A0A075B7I5 Ig-like domain-containing protein, Sus scrofa

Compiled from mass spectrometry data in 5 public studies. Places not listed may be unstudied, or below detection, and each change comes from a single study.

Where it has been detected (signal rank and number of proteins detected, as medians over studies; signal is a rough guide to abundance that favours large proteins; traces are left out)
fermented sausage (Sus scrofa with Lactococcus lactis); rank 160 of 1900 (1 study)
stomach fundus; rank 250 of 2400 (1 study)
lung; rank 500 of 6100 (1 study)
stomach pylorus; rank 410 of 3000 (1 study)
ileum; rank 490 of 3300 (1 study)
cerebrospinal fluid; rank 340 of 740 (1 study)
cecum; rank 790 of 3500 (1 study)
proximal colon; rank 790 of 3500 (1 study)
distal colon; rank 940 of 3200 (1 study)
jejunum; rank 1300 of 3500 (1 study)

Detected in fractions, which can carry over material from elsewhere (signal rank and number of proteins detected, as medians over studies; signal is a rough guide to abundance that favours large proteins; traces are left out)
blood plasma, depleted of abundant proteins; rank 50 of 1100 (1 study)